# CD5 interaction partners in unstimulated mouse CD4+ T cells: tagged CD5 pull-down versus wild-type control

CD5 is a transmembrane receptor of the scavenger receptor cysteine-rich family that dampens T cell receptor (TCR) signalling. CD4+ T cells were taken from the spleen and lymph nodes of mice whose endogenous CD5 carries a C-terminal One-Strep-tag. The cells were activated for two days with anti-CD3 and anti-CD28, grown briefly in IL-2, and then lysed without further stimulation. CD5 complexes were purified on Strep-Tactin beads, and identically treated wild-type cells lacking the tag served as the background control.

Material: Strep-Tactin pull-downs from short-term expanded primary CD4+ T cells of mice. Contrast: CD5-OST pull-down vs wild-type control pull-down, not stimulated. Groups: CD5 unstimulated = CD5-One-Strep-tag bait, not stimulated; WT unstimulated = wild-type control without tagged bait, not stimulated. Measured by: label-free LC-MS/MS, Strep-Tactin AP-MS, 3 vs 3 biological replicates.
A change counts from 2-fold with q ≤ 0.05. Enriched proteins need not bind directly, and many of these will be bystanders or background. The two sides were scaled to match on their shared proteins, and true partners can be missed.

Of 697 proteins compared, 162 were enriched.

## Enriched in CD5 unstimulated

| gene | accession | protein name | factor | consistent replicates |
| --- | --- | --- | --- | --- |
| Cd5 | P13379 | T-cell surface glycoprotein CD5 | 870x | 3/3 |
| Cse1l | Q9ERK4 | Exportin-2 | 270x | 3/3 |
| Cand1 | Q6ZQ38 | Cullin-associated NEDD8-dissociated protein 1 | 120x | 3/3 |
| Ipo5 | Q8BKC5 | Importin-5 | 110x | 3/3 |
| Xpo1 | Q6P5F9 | Exportin-1 | 85x | 3/3 |
| Lrpprc | Q6PB66 | Leucine-rich PPR motif-containing protein, mitochondrial | 52x | 3/3 |
| Ecpas | Q6PDI5 | Proteasome adapter and scaffold protein ECM29 | 48x | 3/3 |
| Golga7 | Q91W53 | Golgin subfamily A member 7 | 44x | 3/3 |
| Tnpo1 | Q8BFY9 | Transportin-1 | 37x | 3/3 |
| Eif4g1 | Q6NZJ6 | Eukaryotic translation initiation factor 4 gamma 1 | 21x | 3/3 |
| Eif4g2 | Q62448 | Eukaryotic translation initiation factor 4 gamma 2 | 20x | 3/3 |
| Ncapd2 | Q8K2Z4 | Condensin complex subunit 1 | 18x | 3/3 |
| Psmd5 | Q8BJY1 | 26S proteasome non-ATPase regulatory subunit 5 | 16x | 3/3 |
| Umps | P13439 | Uridine 5'-monophosphate synthase | 14x | 3/3 |
| Atp2a2 | O55143 | Sarcoplasmic/endoplasmic reticulum calcium ATPase 2 | 13x | 3/3 |
| Inpp4b | Q6P1Y8 | Type II inositol 3,4-bisphosphate 4-phosphatase | 12x | 3/3 |
| Dcaf8 | Q8N7N5 | DDB1- and CUL4-associated factor 8 | 12x | 3/3 |
| Rpn2 | Q9DBG6 | Dolichyl-diphosphooligosaccharide--protein glycosyltransferase subunit 2 | 11x | 3/3 |
| Tbc1d15 | Q9CXF4 | TBC1 domain family member 15 | 11x | 3/3 |
| Snx1 | Q9WV80 | Sorting nexin-1 | 11x | 3/3 |
| Fmnl1 | Q9JL26 | Formin-like protein 1 | 11x | 3/3 |
| Bzw1 | Q9CQC6 | eIF5-mimic protein 2 | 9.9x | 3/3 |
| Kpnb1 | P70168 | Importin subunit beta-1 | 9.6x | 3/3 |
| Atl3 | Q91YH5 | Atlastin-3 | 9.3x | 3/3 |
| Slc25a3 | Q8VEM8 | Solute carrier family 25 member 3 | 8.9x | 3/3 |
| Calu | O35887 | Calumenin | 8.9x | 3/3 |
| Hadha | Q8BMS1 | Trifunctional enzyme subunit alpha, mitochondrial | 8.9x | 3/3 |
| Timm44 | O35857 | Mitochondrial import inner membrane translocase subunit TIM44 | 8.8x | 3/3 |
| Itgal | P24063 | Integrin alpha-L | 8.7x | 3/3 |
| Mlec | Q6ZQI3 | Malectin | 8.7x | 3/3 |
| Tln1 | P26039 | Talin-1 | 8.5x | 3/3 |
| Rasgrp2 | Q9QUG9 | RAS guanyl-releasing protein 2 | 8x | 3/3 |
| Stat5a | P42230 | Signal transducer and activator of transcription 5A | 7.9x | 3/3 |
| Rab10 | P61027 | Ras-related protein Rab-10 | 7.6x | 3/3 |
| Slc3a2 | P10852 | Amino acid transporter heavy chain SLC3A2 | 7.5x | 3/3 |
| Copb1 | Q9JIF7 | Coatomer subunit beta | 7.3x | 3/3 |
| Hadhb | Q99JY0 | Trifunctional enzyme subunit beta, mitochondrial | 7x | 3/3 |
| Ankrd44 | B2RXR6 | Serine/threonine-protein phosphatase 6 regulatory ankyrin repeat subunit B | 7x | 3/3 |
| Sting1 | Q3TBT3 | Stimulator of interferon genes protein | 7x | 3/3 |
| Gcn1 | E9PVA8 | Stalled ribosome sensor GCN1 | 6.7x | 3/3 |
| Uqcrc1 | Q9CZ13 | Cytochrome b-c1 complex subunit 1, mitochondrial | 6.7x | 3/3 |
| Canx | P35564 | Calnexin | 6.6x | 3/3 |
| Sec22b | O08547 | Vesicle-trafficking protein SEC22b | 6.5x | 3/3 |
| Spcs3 | Q6ZWQ7 | Signal peptidase complex subunit 3 | 6.5x | 3/3 |
| Usp9x | P70398 | Ubiquitin carboxyl-terminal hydrolase 9X | 6.5x | 3/3 |
| Copa | Q8CIE6 | Coatomer subunit alpha | 6.3x | 3/3 |
| Copg1 | Q9QZE5 | Coatomer subunit gamma-1 | 6.3x | 3/3 |
| Trap1 | Q9CQN1 | Heat shock protein 75 kDa, mitochondrial | 6.1x | 3/3 |
| Ipo9 | Q91YE6 | Importin-9 | 6.1x | 3/3 |
| Tgtp1/Tgtp2 | Q62293 | T-cell-specific guanine nucleotide triphosphate-binding protein 1 | 6.1x | 3/3 |
| Kpna2 | P52293 | Importin subunit alpha-1 | 6.1x | 3/3 |
| Hm13 | Q9D8V0 | Signal peptide peptidase | 6x | 3/3 |
| Ddb1 | Q3U1J4 | DNA damage-binding protein 1 | 5.9x | 3/3 |
| Cyrib | Q921M7 | CYFIP-related Rac1 interactor B | 5.8x | 3/3 |
| Ppp6r1 | Q7TSI3 | Serine/threonine-protein phosphatase 6 regulatory subunit 1 | 5.6x | 3/3 |
| Cox4i1 | P19783 | Cytochrome c oxidase subunit 4 isoform 1, mitochondrial | 5.6x | 3/3 |
| Nfkb1 | P25799 | Nuclear factor NF-kappa-B p105 subunit | 5.4x | 3/3 |
| Pdcd4 | Q61823 | Programmed cell death protein 4 | 5.4x | 3/3 |
| Atp2a3 | Q64518 | Sarcoplasmic/endoplasmic reticulum calcium ATPase 3 | 5.4x | 3/3 |
| Tmed10 | Q9D1D4 | Transmembrane emp24 domain-containing protein 10 | 5.3x | 3/3 |
| Snx5 | Q9D8U8 | Sorting nexin-5 | 5.2x | 3/3 |
| Ly9 | Q01965 | T-lymphocyte surface antigen Ly-9 | 5.2x | 3/3 |
| Rab7a | P51150 | Ras-related protein Rab-7a | 5.2x | 3/3 |
| Snx2 | Q9CWK8 | Sorting nexin-2 | 5.1x | 3/3 |
| Rab2a | P53994 | Ras-related protein Rab-2A | 5x | 3/3 |
| Slc25a5 | P51881 | ADP/ATP translocase 2 | 4.9x | 3/3 |
| Rab14 | Q91V41 | Ras-related protein Rab-14 | 4.9x | 3/3 |
| Usp5 | P56399 | Ubiquitin carboxyl-terminal hydrolase 5 | 4.6x | 3/3 |
| Bcap31 | Q61335 | B-cell receptor-associated protein 31 | 4.4x | 3/3 |
| Eif5 | P59325 | Eukaryotic translation initiation factor 5 | 4.4x | 3/3 |
| Rpn1 | Q91YQ5 | Dolichyl-diphosphooligosaccharide--protein glycosyltransferase subunit 1 | 4.3x | 3/3 |
| Ddost | O54734 | Dolichyl-diphosphooligosaccharide--protein glycosyltransferase 48 kDa subunit | 4.3x | 3/3 |
| Ppp2r1a | Q76MZ3 | Serine/threonine-protein phosphatase 2A 65 kDa regulatory subunit A alpha isoform | 4.2x | 3/3 |
| Lck | P06240 | Proto-oncogene tyrosine-protein kinase LCK | 4.1x | 3/3 |
| Rab1b | Q9D1G1 | Ras-related protein Rab-1B | 3.9x | 3/3 |
| Gvin1 | Q80SU7 | Interferon-induced very large GTPase 1 | 3.9x | 3/3 |
| Ssr4 | Q62186 | Translocon-associated protein subunit delta | 3.8x | 3/3 |
| Sdf4 | Q61112 | 45 kDa calcium-binding protein | 3.8x | 3/3 |
| Cd48 | Q18PH8 | CD48 antigen | 3.8x | 3/3 |
| Khsrp | Q3U0V1 | Far upstream element-binding protein 2 | 3.8x | 3/3 |
| Bsg | P18572 | Basigin | 3.7x | 3/3 |
| Sfxn1 | Q99JR1 | Sideroflexin-1 | 3.7x | 3/3 |
| Tuba4a | P68368 | Tubulin alpha-4A chain | 3.7x | 3/3 |
| Igtp | Q9DCE9 | Immunity-related GTPase family M protein 3 | 3.6x | 3/3 |
| H2-K1 | P01901 | H-2 class I histocompatibility antigen, K-B alpha chain | 3.6x | 3/3 |
| Get4 | Q9D1H7 | Golgi to ER traffic protein 4 homolog | 3.6x | 3/3 |
| Spn | P15702 | Leukosialin | 3.6x | 3/3 |
| Atp1a1 | Q8VDN2 | Sodium/potassium-transporting ATPase subunit alpha-1 | 3.5x | 3/3 |
| Glipr2 | Q9CYL5 | Golgi-associated plant pathogenesis-related protein 1 | 3.5x | 3/3 |
| Msh2 | P43247 | DNA mismatch repair protein Msh2 | 3.5x | 3/3 |
| Gimap3/Gimap5 | Q99MI6 | GTPase IMAP family member 3 | 3.5x | 3/3 |
| Arl6ip5 | Q8R5J9 | PRA1 family protein 3 | 3.4x | 3/3 |
| Adgre5 | Q9Z0M6 | Adhesion G protein-coupled receptor E5 | 3.4x | 3/3 |
| Rab11b/Rab11a | P46638 | Ras-related protein Rab-11B | 3.4x | 3/3 |
| Rab8a | P55258 | Ras-related protein Rab-8A | 3.4x | 3/3 |
| COX2 | Q7JD03 | Cytochrome c oxidase subunit 2 | 3.3x | 3/3 |
| Dnm2 | P39054 | Dynamin-2 | 3.3x | 3/3 |
| Atp1b3 | P97370 | Sodium/potassium-transporting ATPase subunit beta-3 | 3.2x | 3/3 |
| Far1 | Q922J9 | Fatty acyl-CoA reductase 1 | 3.2x | 3/3 |
| Emd | O08579 | Emerin | 3.1x | 3/3 |
| Pigs | Q6PD26 | GPI-anchor transamidase component PIGS | 3.1x | 3/3 |
| Stip1 | Q60864 | Stress-induced-phosphoprotein 1 | 3.1x | 3/3 |
| Tmed5 | Q9CXE7 | Transmembrane emp24 domain-containing protein 5 | 3.1x | 3/3 |
| Raver1 | Q9CW46 | Ribonucleoprotein PTB-binding 1 | 3x | 3/3 |
| Sec61a1 | P61620 | Protein transport protein Sec61 subunit alpha isoform 1 | 3x | 3/3 |
| Rtn3/Rtn1 | Q9ES97 | Reticulon-3 | 2.9x | 2/2 |
| Ruvbl1 | P60122 | RuvB-like 1 | 2.9x | 3/3 |
| Gnb1 | P62874 | Guanine nucleotide-binding protein G(I)/G(S)/G(T) subunit beta-1 | 2.9x | 3/3 |
| Itgb2 | P11835 | Integrin beta-2 | 2.9x | 3/3 |
| Lnpep | Q8C129 | Leucyl-cystinyl aminopeptidase | 2.9x | 3/3 |
| Arcn1 | Q5XJY5 | Coatomer subunit delta | 2.9x | 3/3 |
| Rhog | P84096 | Rho-related GTP-binding protein RhoG | 2.9x | 3/3 |
| Tmed2 | Q9R0Q3 | Transmembrane emp24 domain-containing protein 2 | 2.8x | 3/3 |
| Trip13 | Q3UA06 | Pachytene checkpoint protein 2 homolog | 2.7x | 3/3 |
| Timm50 | Q9D880 | Mitochondrial import inner membrane translocase subunit TIM50 | 2.7x | 3/3 |
| Pfkp | Q9WUA3 | ATP-dependent 6-phosphofructokinase, platelet type | 2.7x | 3/3 |
| Atp5po | Q9DB20 | ATP synthase peripheral stalk subunit OSCP, mitochondrial | 2.7x | 3/3 |
| Tardbp | Q921F2 | TAR DNA-binding protein 43 | 2.7x | 3/3 |
| Lbr | Q3U9G9 | Delta(14)-sterol reductase LBR | 2.7x | 3/3 |
| Irgm1 | Q60766 | Immunity-related GTPase family M protein 1 | 2.7x | 3/3 |
| Rasal3 | Q8C2K5 | RAS protein activator like-3 | 2.7x | 3/3 |
| Vapa | Q9WV55 | Vesicle-associated membrane protein-associated protein A | 2.6x | 3/3 |
| Tapbp | Q9R233 | Tapasin | 2.6x | 3/3 |
| Rab5c | P35278 | Ras-related protein Rab-5C | 2.6x | 3/3 |
| Tuba1b | P05213 | Tubulin alpha-1B chain | 2.6x | 3/3 |
| Gnb2 | P62880 | Guanine nucleotide-binding protein G(I)/G(S)/G(T) subunit beta-2 | 2.5x | 3/3 |
| Ruvbl2 | Q9WTM5 | RuvB-like 2 | 2.5x | 3/3 |
| Atp5pd | Q9DCX2 | ATP synthase peripheral stalk subunit d, mitochondrial | 2.5x | 3/3 |
| Esyt1 | Q3U7R1 | Extended synaptotagmin-1 | 2.4x | 3/3 |
| Copb2 | O55029 | Coatomer subunit beta' | 2.4x | 3/3 |
| Lrrc59 | Q922Q8 | Leucine-rich repeat-containing protein 59 | 2.4x | 3/3 |
| Gnai3 | Q9DC51 | Guanine nucleotide-binding protein G(i) subunit alpha-3 | 2.4x | 3/3 |
| Cybc1 | Q3TYS2 | Cytochrome b-245 chaperone 1 | 2.4x | 3/3 |
| Uqcrc2 | Q9DB77 | Cytochrome b-c1 complex subunit 2, mitochondrial | 2.4x | 3/3 |
| Stat1 | P42225 | Signal transducer and activator of transcription 1 | 2.3x | 3/3 |
| Rab1a | Q5SW88 | small monomeric GTPase | 2.2x | 3/3 |
| Rab8b | P61028 | Ras-related protein Rab-8B | 2.2x | 3/3 |
| Tubb5 | P99024 | Tubulin beta-5 chain | 2.2x | 3/3 |
| Ptprc | P06800 | Receptor-type tyrosine-protein phosphatase C | 2.2x | 3/3 |
| H2-D1 | P01899 | H-2 class I histocompatibility antigen, D-B alpha chain | 2.2x | 3/3 |
| Rac2/Rac1 | Q05144 | Ras-related C3 botulinum toxin substrate 2 | 2.2x | 3/3 |
| Dgka | O88673 | Diacylglycerol kinase alpha | 2.1x | 3/3 |
| Tubb4b | P68372 | Tubulin beta-4B chain | 2.1x | 3/3 |
| Gnai2 | P08752 | Guanine nucleotide-binding protein G(i) subunit alpha-2 | 2.1x | 3/3 |
| Hat1 | Q8BY71 | Histone acetyltransferase type B catalytic subunit | 2.1x | 3/3 |

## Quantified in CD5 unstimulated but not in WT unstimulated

| gene name | protein id | protein name | replicates detected |
| --- | --- | --- | --- |
| Ipo4 | Q8VI75 | Importin-4 | 3/3 |
| Uso1 | Q9Z1Z0 | General vesicular transport factor p115 | 3/3 |
| Plin3 | Q9DBG5 | Perilipin-3 | 3/3 |
| Cyp51a1 | Q8K0C4 | Lanosterol 14-alpha demethylase | 3/3 |
| Srrm2 | Q8BTI8 | Serine/arginine repetitive matrix protein 2 | 3/3 |
| B4galnt1 | Q09200 | Beta-1,4 N-acetylgalactosaminyltransferase 1 | 3/3 |
| Rap1a | P62835 | Ras-related protein Rap-1A | 3/3 |
| Cnot1 | Q6ZQ08 | CCR4-NOT transcription complex subunit 1 | 3/3 |
| Tmx3 | Q8BXZ1 | Protein disulfide-isomerase TMX3 | 3/3 |
| Gapvd1 | Q6PAR5 | GTPase-activating protein and VPS9 domain-containing protein 1 | 3/3 |
| Ptrh2 | Q8R2Y8 | Peptidyl-tRNA hydrolase 2, mitochondrial | 3/3 |
| Ppp2r1b | Q7TNP2 | Serine/threonine-protein phosphatase 2A 65 kDa regulatory subunit A beta isoform | 3/3 |
| Bdh1 | Q80XN0 | D-beta-hydroxybutyrate dehydrogenase, mitochondrial | 3/3 |
| Rer1 | Q9CQU3 | Protein RER1 | 3/3 |
| Dpm1 | O70152 | Dolichol-phosphate mannosyltransferase subunit 1 | 3/3 |
| Ric8a | Q3TIR3 | Chaperone Ric-8A | 3/3 |
| Tnpo3 | Q6P2B1 | Transportin-3 | 3/3 |

Besides CD5 itself, the most enriched proteins include nuclear transport receptors (exportin-2, importin-5, exportin-1, transportin-1) and CAND1, and the leukocyte integrin LFA-1 chains (Itgal, Itgb2) are modestly enriched. Enrichment over an untagged control identifies proteins that co-purify with the bait, but it does not by itself show which are physiological CD5 partners.